# Arabidopsis thaliana GGP3 (Gamma-glutamyl peptidase 3)

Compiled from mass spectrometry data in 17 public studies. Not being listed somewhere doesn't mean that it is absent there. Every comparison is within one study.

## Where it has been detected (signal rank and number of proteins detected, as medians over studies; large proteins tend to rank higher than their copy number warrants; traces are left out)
- seedling [rank 2100 of 5400 (8 studies, middle half 1800 to 2700)]
- rosette [rank 2400 of 4600 (2 studies, 2100 to 2800)]
- root [rank 2700 of 5700 (4 studies, 2200 to 4700)]

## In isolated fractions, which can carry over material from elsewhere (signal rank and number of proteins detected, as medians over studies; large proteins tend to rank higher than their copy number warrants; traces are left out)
- hypocotyl, cytosol [rank 710 of 2900 (1 study)]

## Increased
- carbon starvation vs control with carbon, in Arabidopsis thaliana Col-0 plants: 2.6× (n=4)
- nitrogen starvation vs control with nitrogen, in atg5 knockout, in Arabidopsis thaliana plants: 1.8× (n=4)
- nitrogen starvation vs control with nitrogen, in atg7 knockout, in Arabidopsis thaliana plants: 1.9× (n=4)
- carbon starvation vs control with carbon, in atg8 nine-gene mutant, in Arabidopsis thaliana plants: 1.6× (n=4)
- nitrogen starvation vs control with nitrogen, in atg8 nine-gene mutant, in Arabidopsis thaliana plants: 1.9× (n=4)

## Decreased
- 96 h white light vs 0 h (etiolated), in whole seedlings of Arabidopsis thaliana Col-0 grown 3 days in the dark: 1.8× (n=3)

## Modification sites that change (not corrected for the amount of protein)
- K215 ubiquitination (K-ε-GG) (Q9M0A5): dexamethasone (10 µM, 6 h, VND7 induction) vs mock, in VND7-VP16-GR line, in 10-day-old Arabidopsis thaliana seedlings: 2.3× lower (n=4)